**Dipeptidyl peptidase 1 (CTSC) in Macaca mulatta**

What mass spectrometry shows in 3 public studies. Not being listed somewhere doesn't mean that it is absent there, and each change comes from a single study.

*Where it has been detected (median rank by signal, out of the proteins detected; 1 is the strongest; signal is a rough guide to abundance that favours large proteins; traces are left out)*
• spleen — rank 340 of 6400 (1 study)
• adrenal gland — rank 620 of 7100 (1 study)
• cerebrospinal fluid — rank 300 of 750 (1 study)
• cecum — rank 960 of 6500 (1 study)
• kidney — rank 1200 of 5900 (1 study)
• duodenum — rank 1200 of 5900 (1 study)
• thyroid gland — rank 1100 of 5000 (1 study)
• thymus — rank 1600 of 6800 (1 study)
• skin of back — rank 1700 of 5300 (1 study)
• ileocecum — rank 1700 of 5300 (1 study)
• stomach — rank 1900 of 6600 (1 study)
• facial skin — rank 1600 of 3400 (1 study)
• lung — rank 2300 of 6200 (1 study)
• liver — rank 2700 of 4900 (1 study)
• superior temporal gyrus — rank 3000 of 6000 (1 study)
• fallopian tube — rank 3200 of 6400 (1 study)
• pancreas — rank 3000 of 5300 (1 study)

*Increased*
• albumin-depleted amniotic fluid from pregnant rhesus macaques | gestation day 110 vs day 85 | 1.4× (n=7)
• albumin-depleted amniotic fluid from pregnant rhesus macaques | gestation day 135 vs day 85 | 2× (n=7)
• albumin-depleted amniotic fluid from pregnant rhesus macaques | gestation day 135 vs day 110 | 1.4× (n=7)